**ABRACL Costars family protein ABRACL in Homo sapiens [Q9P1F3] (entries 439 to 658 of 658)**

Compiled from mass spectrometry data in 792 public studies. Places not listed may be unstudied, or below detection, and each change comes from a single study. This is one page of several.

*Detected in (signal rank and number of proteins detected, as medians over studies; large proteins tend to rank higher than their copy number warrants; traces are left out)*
foreskin fibroblasts	no. 3100 of 5100 (2 studies, 1500 to 4700)
A549 cells (Homo sapiens with Human adenovirus C serotype 5)	no. 3300 of 5600 (1 study)
SK-N-BE(2) cells (Homo sapiens with Human alphaherpesvirus 3)	no. 3300 of 5600 (1 study)
KYSE-270 cells	no. 4100 of 8300 (1 study)
cholangiocytes	no. 3900 of 7500 (1 study)
pericytes (Homo sapiens with Human immunodeficiency virus 1 with Severe acute respiratory syndrome coronavirus 2)	no. 3600 of 6500 (1 study)
melanoma	no. 3100 of 4800 (1 study)
MDA-MB-468 cells	no. 3300 of 5400 (4 studies, 820 to 4600)
Ewing sarcoma xenograft tumors (Homo sapiens with Mus musculus)	no. 3400 of 5600 (1 study)
brain organoids (Homo sapiens with Oropouche virus)	no. 3300 of 5200 (1 study)
SKOV3-IP1 cells	no. 3600 of 6300 (1 study)
pericytes (Homo sapiens with Severe acute respiratory syndrome coronavirus 2)	no. 3700 of 6500 (1 study)
oral squamous cell carcinoma	no. 3100 of 4600 (1 study)
temporal cortex	no. 3400 of 5300 (1 study)
A549 cells (Homo sapiens with Severe acute respiratory syndrome coronavirus 2)	no. 3700 of 6000 (2 studies, 2900 to 4500)
COR-L24 cells	no. 4400 of 8500 (1 study)
breast	no. 4100 of 7300 (1 study)
CA1 region of hippocampus	no. 3600 of 5300 (1 study)
HFF-1 cells (Homo sapiens with Human betaherpesvirus 5)	no. 3500 of 5100 (1 study)
HMy2.C1R cells	no. 4300 of 7700 (1 study)
LGG275 astrocytoma cells	no. 3700 of 5300 (1 study)
U251 cells	no. 4100 of 6600 (2 studies, 3000 to 5300)
A549-hACE2 cells	no. 4200 of 6700 (1 study)
A549-hACE2 cells (Homo sapiens with Severe acute respiratory syndrome coronavirus 2)	no. 4200 of 6700 (1 study)
pelvis bone marrow	no. 3800 of 5500 (1 study)
DKFZ-BT66 cells	no. 3900 of 5700 (1 study)
kidney tubulointerstitium	no. 4300 of 6800 (1 study)
iPSC-derived astrocytes	no. 4400 of 6900 (2 studies, 4300 to 4600)
Flp-In T-REx 293 cells	no. 4800 of 8300 (1 study)
HFFF-TERT fibroblasts (Homo sapiens with human cytomegalovirus)	no. 4000 of 5800 (1 study)
MD55A3 cells	no. 4900 of 7700 (1 study)
medulloblastoma	no. 4900 of 7700 (2 studies, 4400 to 5400)
placenta barrier model	no. 4800 of 7000 (1 study)
medulloblastoma tumor	no. 5500 of 8300 (1 study)
NALM-6 cells	no. 5500 of 8100 (1 study)
LS180 cells	no. 7100 of 11000 (1 study)

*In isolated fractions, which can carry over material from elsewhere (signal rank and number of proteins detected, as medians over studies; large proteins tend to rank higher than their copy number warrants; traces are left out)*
THP-1 cells, culture medium	no. 86 of 2000 (1 study)
HEK293F cells, cytosol	no. 110 of 2900 (1 study)
iPSC-derived motor neurons, synaptosomes	no. 220 of 3300 (1 study)
C91/PL cells, virions (Homo sapiens with Human T-lymphotropic virus 1)	no. 180 of 2100 (1 study)
SW480 cells, culture medium	no. 320 of 5100 (1 study)
HUVEC, extracellular vesicles (Homo sapiens with Zika virus)	no. 120 of 660 (1 study)
THP-1 macrophages, culture medium	no. 170 of 1200 (1 study)
Jurkat cells, extracellular vesicles	no. 350 of 4600 (1 study)
KG-1a cells, SMA-resistant membranes	no. 330 of 2700 (1 study)
IMR-90 cells, soluble fraction	no. 550 of 7100 (1 study)
MDS-L cells, nucleus	no. 340 of 2400 (1 study)
MDA-MB-231 cells, membranes	no. 470 of 4300 (1 study)
apoptotic bodies, extracellular vesicles	no. 350 of 2200 (1 study)
MDA-MB-231 cells, cytosol	no. 490 of 4200 (1 study)
NB-EBC1 cells, plasma membrane	no. 560 of 5000 (1 study)
MCF10A cells, extracellular vesicles	no. 380 of 2100 (1 study)
hippocampus, lysis buffer extract	no. 560 of 4300 (1 study)
naive pluripotent stem cells, chromatin	no. 680 of 5600 (1 study)
NGP cells, plasma membrane	no. 690 of 5500 (1 study)
LS1034 cells, culture medium	no. 700 of 5700 (1 study)
U937 cells, culture medium	no. 440 of 2100 (1 study)
neuroblastoma tumoroids, culture medium	no. 340 of 1200 (1 study)
NLF cells, plasma membrane	no. 700 of 4300 (1 study)
induced pluripotent stem cells, culture medium	no. 460 of 1600 (1 study)
HEK293 cells, nucleoplasm	no. 760 of 4000 (1 study)
ascites, extracellular vesicles	no. 660 of 2900 (1 study)
NBL-S cells, plasma membrane	no. 860 of 4800 (1 study)
HEK293 cells, cytosol	no. 790 of 3500 (1 study)
neuroblastoma xenograft, plasma membrane	no. 880 of 4400 (1 study)
HCT116 cells, cytoplasm	no. 870 of 3200 (1 study)
foreskin fibroblasts, cytoplasm	no. 1200 of 5900 (1 study)
hippocampus, RIPA buffer extract	no. 1100 of 4200 (1 study)
BEAS-2B cells, cytoplasm	no. 1100 of 3800 (1 study)
engineered vascular tissue, soluble extract	no. 1700 of 8100 (1 study)
LAPC-4 cells, extracellular vesicles	no. 1500 of 5600 (1 study)

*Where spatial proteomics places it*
cytosol	NCI-H2009 cells, Flp-In 293 cells, HEK293 cells, SGBS adipocytes, iNeurons
cytosol, including cytoskeleton	MCF7 cells, U251 cells

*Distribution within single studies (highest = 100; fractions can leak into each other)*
haematopoietic and lymphoid cancer cell lines 100, stomach cancer cell lines 40, large intestine cancer cell lines 39, breast cancer cell lines 34, down to central nervous system cancer cell lines 8
HCC1187 cells 100, HCC70 cells 83, SK-BR-3 cells 78, MCF7 cells 70, down to HCC1569 cells 31
SUM149PT cells 100, HCC1143 cells 93, HCC1419 cells 75, HCC38 cells 74, down to MDA-MB-157 cells 28
MDA-MB-468 cells 100, HCC1599 cells 93, HCC1937 cells 60, HCC2157 cells 50, down to MDA-MB-453 cells 27
induced pluripotent stem cells 100, neural progenitor cells 40, cortical neurons 16
induced pluripotent stem cells 100, embryoid bodies 81, foreskin fibroblasts 35
induced pluripotent stem cells 100, RKO cells 52, HT-29 cells 34
embryoid bodies 100, embryonic stem cells 97, foreskin fibroblasts 48
PL-21 cells 100, U-937 cells 52, OCI-AML2 cells 48, MOLM-13 cells 47, down to HL-60 cells 15
G-361 cells 100, SK-MEL-1 cells 72, SK-MEL-3 cells 46, SH-4 cells 42, down to RPMI-7951 cells 24
KYSE-270 cells 100, COR-L24 cells 81, SU.86.86 cells 11
2102Ep cells 100, embryonic stem cells 94, foreskin fibroblasts 46
MKN cells 100
Jurkat cells 100, CAL-33 cells 31, HEK293T cells 23, SK-N-AS cells 19
stromal vascular fraction 100, white adipose tissue 60, adipocytes 19
SNU-182 cells 100, PLC/PRF/5 cells 80, HuH-1 cells 52, Huh7 cells 46, down to HepG2 cells 5
H929 cells extracellular vesicles 100, MM.1S cells extracellular vesicles 22, U266 cells extracellular vesicles 11
HPAC cells 100, AsPC-1 cells 18, Panc 10.05 cells 15, PANC-1 cells 11, down to MIA PaCa-2 cells 1
NLF cells 100, NBL-S cells 76, SH-SY5Y cells 36

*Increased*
human 22Rv1 prostate cancer cells; PeS-9 (4 µM, 48 h) vs DMSO vehicle: quantified only in PeS-9 48 h (n=3)
human 22Rv1 prostate cancer cells vs human RWPE-1 benign prostate epithelial cells; 22Rv1 prostate cancer cells vs benign RWPE-1 cells, both in MEM: 3x (n=3)
BRAF-inhibitor-resistant human A375R melanoma cells selected with PLX4032 vs human A375 melanoma cells; BRAF-inhibitor-resistant A375R vs parental A375, both DMSO-treated: 1.6x (n=4)
human A673 Ewing sarcoma cells; 3D culture vs 2D adherent culture, control shGFP cells: 1.4x (n=3)
chromatin fraction of human BLaER1 cells; ML-792 (SUMOi) vs DMSO, 24 h after induction: 1.6x (n=3)
high-abundance-protein-depleted serum from adult humans; COVID-19 patients vs healthy controls: 1.5x (n=7)
surgically resected breast tissue from patients with triple-negative breast cancer; triple-negative breast tumor vs matched adjacent non-tumor tissue: 4.8x (n=9)
human Calu-3 cells; SARS-CoV-2 infection (24 h) vs mock: 1.4x (n=3)
cultured human cells (FamB set); Torin plus ATR inhibitor vs Torin alone: 2.8x (n=4)
microdissected parenchymal regions of pancreas from pancreatic ductal adenocarcinoma patients; neoplastic parenchyma vs histologically healthy acinar parenchyma: 1.8x (n=9)
human HCCLM3 hepatocellular carcinoma cells; TGFB1 (10 ng/mL, 48 h) vs untreated: 1.5x (n=3)
hepatic progenitor cells (day 9 of differentiation) derived from human embryonic stem cells; HNF4A DNA-binding domain deletion vs wild type, at day 9: 3.7x (n=4)
hepatic progenitor cells (day 9 of differentiation) derived from human embryonic stem cells; HNF4A SUMO consensus motif mutant (K365R, D367A) vs wild type, at day 9: 1.5x (n=4)
immature hepatocytes (day 16 of differentiation) derived from human embryonic stem cells; HNF4A DNA-binding domain deletion vs wild type, at day 16: 2.1x (n=4)
human induced pluripotent stem cells 201B7 vs human dermal fibroblasts HDF1388 in culture; iPSC 201B7 vs parental dermal fibroblasts: 3.1x (n=3)
infrarenal abdominal aorta tissue from human adults; aneurysm tissue without thrombus vs control aorta: 1.6x (n=5)
human induced pluripotent stem cells differentiated into keratinocytes in culture; day 17 of differentiation vs day 0: 1.6x (n=5)
human NGN3-inducible iPSC-derived neurons (NGN3m line) differentiated in culture; day 1 vs day 0 of doxycycline-induced NGN3 differentiation: 2.2x (n=3)
human jejunal enteroids derived from adult stem cells; apical-out suspension culture vs Matrigel culture, both in differentiation medium for 6 days: 1.8x (n=4)
human LM3 hepatocellular carcinoma cells; MALAT1 knockdown vs negative control: quantified only in MALAT1 knockdown (n=3)
human LNCaP prostate cancer cells grown as 3D organoids in matrix; bicalutamide-resistant vs parental: quantified only in Bicalutamide-resistant 3D (n=4)
human LUHMES cells differentiated towards neurons in culture; day 15 of differentiation vs day 0, wild type: 2.3x (n=3)
human MCF7 breast cancer cells; miR-200c knockout vs wild type, both treated with 5 µM doxorubicin for 6 h: 2.2x (n=3)
human MDA-MB-231 breast cancer cells; palbociclib (7 days) vs DMSO, in serum-containing medium: 1.3x (n=2)
human MDA-MB-231 breast cancer cells; palbociclib (7 days) vs DMSO, serum-free medium for the last 24 h: 1.4x (n=3)
serum-free culture medium of human MDA-MB-231 breast cancer cells; palbociclib (7 days) vs DMSO: 1.7x (n=3)
human MO3.13 oligodendroglial cell line; PMA (96 h) vs untreated: 1.7x (n=3)
human OE33 oesophageal adenocarcinoma cells; radioresistant OE33R vs parental radiosensitive OE33P: 1.5x (n=4)
human PANC-1 pancreatic cancer cells; RMC-7977 (168 h) vs DMSO: 2.2x (n=3)
formalin-fixed paraffin-embedded pancreas tissue from people; pancreatoblastoma vs normal: 1.7x (n=9)
formalin-fixed paraffin-embedded pancreas tissue from people; pancreatic ductal adenocarcinoma vs normal: 1.9x (n=9)
human pancreatic ductal adenocarcinoma cells; sotorasib (5 days) vs DMSO: 1.7x (n=3)
human pancreatic ductal adenocarcinoma cells; JWJ-01-306 (5 days) vs DMSO: 1.6x (n=3)
human RD embryonal rhabdomyosarcoma cells; STAU1 knockdown vs control: 1.7x (n=3)
human RPTEC/TERT1 renal proximal tubular epithelial cells; FLCN knockout vs FLCN wild-type: 2.1x (n=3)
whole saliva of adults aged 55-64 years; periodontitis vs periodontally healthy: 3x (n=15)
human SH-SY5Y neuroblastoma cells; differentiated vs undifferentiated, wild type: 2.3x (n=3)
sonicate fluid from arthroplasty components removed at revision surgery from people; periprosthetic joint infection vs non-infectious arthroplasty failure: 3.6x (n=24)
sputum of adults and adolescents; primary ciliary dyskinesia vs cystic fibrosis before therapy: 2.1x (n=29)
post-mortem middle temporal lobe grey matter from human donors; early-onset Alzheimer's disease vs age-matched cognitively unimpaired younger controls: 1.7x (n=11)
culture supernatant of human THP-1 cells; TNF plus cycloheximide (24 h) vs before treatment: 2x (n=4)
urine of adult people; CKD stage 5 vs CKD stage 1: 16x (n=9)
tissue-engineered human veins; reconditioning with whole blood vs decellularized: 4.4x (n=15)

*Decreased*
human A1847 ovarian cancer cells; thalidomide-degrader-resistant vs parental: 1.7x (n=4)
primary human brain astrocytes cultured from healthy cortical tissue; HIV-1 and SARS-CoV-2 co-infection vs mock: 1.5x (n=3)
human C3A hepatocellular carcinoma cells; 3D culture vs 2D culture: 3.4x (n=3)
human Calu-3 lung adenocarcinoma cells; alpha variant SARS-CoV-2 (3 days) vs not infected: 1.7x (n=3)
human Calu-3 lung adenocarcinoma cells; alpha variant SARS-CoV-2 (7 days) vs not infected: 1.6x (n=3)
human cerebral organoids derived from stem cells; day 25 vs day 0 of differentiation: 3.1x (n=4)
human cerebral organoids derived from stem cells; day 43 vs day 0 of differentiation: 3.5x (n=4)
human cerebral organoids derived from stem cells; day 70 vs day 0 of differentiation: 4.8x (n=4)
human cerebral organoids derived from stem cells; day 120 vs day 0 of differentiation: 4.6x (n=4)
human neural stem cells differentiated in culture for 14 days vs human neural stem cells in culture; 14 days of differentiation (PBS) vs undifferentiated: 1.9x (n=3)
frontal cortex tissue homogenates from human donors; Alzheimer's disease (Braak 4-6) vs non-demented controls (Braak 0-3): 1.6x (n=30)
human gingival fibroblasts cultured in vitro; HSV-1 infection 36 h vs 0 h: 1.5x (n=3)
human HCT116 colorectal cancer cells; CSC-enriched spheroids in serum-free 3D culture vs adherent parental cells in serum-containing medium: 5.6x (n=3)
human HEK293T cells; ATP5PD knockout vs wild type: 1.5x (n=3)
human HEK293T cells; MG132 vs DMSO in complete medium: 2.3x (n=4)
human HEK293T cells; MLN4924 vs DMSO in complete medium: 1.5x (n=4)
human HEK293T cells; MG132 vs DMSO in cysteine-free medium: 2.9x (n=4)
differentiated human HepaRG hepatocyte-like cells; high-dose deoxynivalenol vs DMSO vehicle: 2.1x (n=4)
human HepG2 cells; simvastatin (25 µM, 48 h) vs vehicle control: 2.1x (n=3, technical repeats)
human HT-29 colorectal adenocarcinoma cells; 50 µM mitragynine (24 h) vs DMSO vehicle: 1.7x (n=5)
H9 human embryonic stem cells differentiating into induced neurons by NGN2 induction; day 4 vs day 0 of neuronal differentiation: 1.6x (n=2)
H9 human embryonic stem cells differentiating into induced neurons by NGN2 induction; day 6 vs day 0 of neuronal differentiation: 1.9x (n=2)
H9 human embryonic stem cells differentiating into induced neurons by NGN2 induction; day 8 vs day 0 of neuronal differentiation: 2x (n=2)
H9 human embryonic stem cells differentiating into induced neurons by NGN2 induction; day 10 vs day 0 of neuronal differentiation: 2x (n=2)
H9 human embryonic stem cells differentiating into induced neurons by NGN2 induction; day 12 vs day 0 of neuronal differentiation: 1.9x (n=2)
human iPSC-derived NGN2-induced glial-free excitatory neurons (igNeurons) differentiated from iPSCs; day 40 neurons vs undifferentiated iPSCs: 3x (n=3)
human iPSC-derived cells carrying doxycycline-inducible NGN2, cultured feeder-free; day 7 of neuronal induction vs undifferentiated iPSCs: 1.7x (n=3)
human iPSC-derived cells carrying doxycycline-inducible NGN2, cultured feeder-free; day 14 of neuronal induction vs undifferentiated iPSCs: 2.7x (n=3)
human iPSC-derived cardiomyocytes; day 60 vs day 5 of maturation, wild type: 3.9x (n=3)
human iPSC-derived cardiomyocytes; day 60 vs day 5 of maturation, cTnC D65A mutant: 2.5x (n=3)
human NGN3-inducible iPSC-derived neurons (NGN3m line) differentiated in culture; day 5 vs day 3 of doxycycline-induced NGN3 differentiation: 1.6x (n=3)
human iPSC-derived (KOLF2.1J) neurons differentiated for 21 days; HSV-1 (MOI 1, 5 days) vs mock infection: 2x (n=3)
human Ff-I01 iPSCs differentiated into hepatocyte-like cells in 2D culture; day 4 of differentiation vs day 0 iPSCs: 1.4x (n=2)
human Ff-I01 iPSCs differentiated into hepatocyte-like cells in 2D culture; day 7 of differentiation vs day 0 iPSCs: 3.4x (n=3)
human Ff-I01 iPSCs differentiated into hepatocyte-like cells in 2D culture; day 9 of differentiation vs day 0 iPSCs: 3.3x (n=3)
human Ff-I01 iPSCs differentiated into hepatocyte-like cells in 2D culture; day 11 of differentiation vs day 0 iPSCs: 2.3x (n=3); this study has 3 more such comparisons
human LNCaP prostate cancer cells vs human RWPE-1 benign prostate epithelial cells; LNCaP prostate cancer cells vs benign RWPE-1 cells, both in MEM: 1.6x (n=3)
monocyte-derived myeloid cells from healthy human blood donors vs monocytes from healthy human blood donors; M1 macrophages vs monocytes: 2.9x (n=3)
monocyte-derived myeloid cells from healthy human blood donors vs monocytes from healthy human blood donors; M2 macrophages vs monocytes: 2.9x (n=3)
human MCF7 breast cancer cells; tamoxifen-resistant (TAMR) cells with 4-hydroxytamoxifen vs parental cells in normal medium: 1.6x (n=3)
single human MDA cells; fixed for 24 h (0.3) vs fresh: 1.5x (n=19)
single human MDA cells; fixed for 24 h (1) vs fresh: 1.6x (n=19)
human MDA-MB-231 breast cancer cells; actinomycin D (18 h) vs untreated: 1.8x (n=5)
human MDA-MB-231 breast cancer cells; CX-5461 (18 h) vs untreated: 1.7x (n=5)
3D neural stem cell spheroids derived from human SBAD2 iPSCs by neural induction vs human SBAD2 induced pluripotent stem cells; day 21 neural stem cells vs day 0 iPSCs: 2.5x (n=5)
human RD-ES Ewing sarcoma cells with doxycycline-inducible EWSR1-FLI1 shRNA; doxycycline-induced EWSR1-FLI1 knockdown vs untreated: 2x (n=3)
human RWPE-1 benign prostate epithelial cells; KSFM vs MEM culture medium in RWPE-1 cells: 1.5x (n=3)
human SH-SY5Y neuroblastoma cells; 3% FBS vs 10% FBS, both with retinoic acid for 6 days: quantified only in high RA d6 (n=3)
human SKOV3-IP1 ovarian cancer cells; 500 nM decitabine vs untreated: quantified only in control (n=3)
human SUM159 breast cancer cells; MZ1-resistant vs parental: 1.7x (n=4)
PMA-differentiated human THP-1 macrophages; MVA infection (12 h) vs mock-infected (12 h): 1.4x (n=2)
human U-2 OS osteosarcoma cells; CPSF6 knockdown vs non-silencing control, both at 37 °C: 2.3x (n=4)
human U-2 OS osteosarcoma cells; CPSF6 knockdown vs non-silencing control, both at 32 °C: 2.1x (n=4)
culture supernatant of human U937 cells; IDN-6556 added to TNF plus Smac mimetic (7 h): 2.5x (n=4)
human VCaP prostate cancer cells after 2 days in hormone-deprived medium; 1 nM R1881 for 28 h vs DMSO: 1.9x (n=3)

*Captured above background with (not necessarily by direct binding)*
anti-AGT immunoprecipitates from human HEK293 cells; AGT-Mi-expressing cells vs untransfected cells, anti-AGT pull-down: 3.3x (n=3)
APEX2 proximity-labelling streptavidin pull-downs from human HEK293 Flp-In T-REx cells; APEX2-ULK1 vs APEX2 alone, both with FIP200 siRNA: 2.5x (n=3)
primary high-grade serous ovarian cancer cells derived from patient ascites and cultured ex vivo; 3D spheres enriched for cancer stem cells vs adherent 2D culture: 2.3x (n=10)

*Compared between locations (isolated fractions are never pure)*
Homo sapiens; embryonal carcinoma cells vs foreskin fibroblasts: 2.3x higher (n=3)
Homo sapiens; primary adipocytes vs stromal vascular fraction: 5x lower (n=7)
Homo sapiens CD4+ T cells; nucleus vs cytosol, resting cells: 6.5x lower (n=3)
Homo sapiens CD4+ T cells; membrane/organelle fraction vs cytosol, resting cells: 3.3x lower (n=3)
Homo sapiens; embryonic stem cells vs foreskin fibroblasts: 2.1x higher (n=3)
Homo sapiens; fibroblasts vs embryonic stem cells: 9.1x lower (n=3)
Homo sapiens; fibroblasts vs iPSCs: 2.8x lower (n=3)
Homo sapiens; foreskin fibroblasts vs H9 embryonic stem cells: 2x lower (n=3)
Homo sapiens foreskin fibroblasts; nuclear vs cytoplasmic fraction, mock-infected: 16x lower (n=3)
Homo sapiens; immortalized HCMEC/D3 cells vs primary HBMVEC: 2.8x lower (n=3)
Homo sapiens; HepG2 cells vs PH5CH hepatocytes: 6.3x lower (n=3)
Homo sapiens; HT-29 cells vs iPSCs: 3x lower (n=3)
Homo sapiens; hiPS cells vs HEK293 cells, both carrying inducible KRAB-dCas9: 10x higher (n=3)
Homo sapiens; KURAMOCHI vs OVSAHO cells: 2.9x higher (n=6)
Homo sapiens; KURAMOCHI vs NIHOVCAR3 cells: 2x higher (n=6)
Homo sapiens; KURAMOCHI vs CAOV3 cells: 2.6x higher (n=6)
human neural stem cells; nucleus vs whole cell input: 2.7x lower (n=4)
human neural stem cells; nucleus vs cytosol: 3.5x lower (n=4)
Homo sapiens; hSYN1::dTomato+ neurons vs SOX2::EGFP+ progenitors at day 40: 3.4x higher (n=3)
Homo sapiens; hSYN1::dTomato+ neurons vs SOX2::EGFP+ progenitors at day 60: 2.8x higher (n=3)
Homo sapiens; hSYN1::dTomato+ neurons vs SOX2::EGFP+ progenitors at day 90: 1.6x higher (n=3)
Homo sapiens; ductal organoids vs exocrine tissue: 2.4x higher (n=2)
Homo sapiens; PC3 vs 22RV1 cells, both vehicle controls in full medium: quantified only in 22RV1 control (n=2)
Homo sapiens; RKO cells vs iPSCs: 1.9x lower (n=3)
Homo sapiens; skull vs pelvis: 1.9x lower (n=15)
Homo sapiens; skull vs vertebra: 1.7x lower (n=15)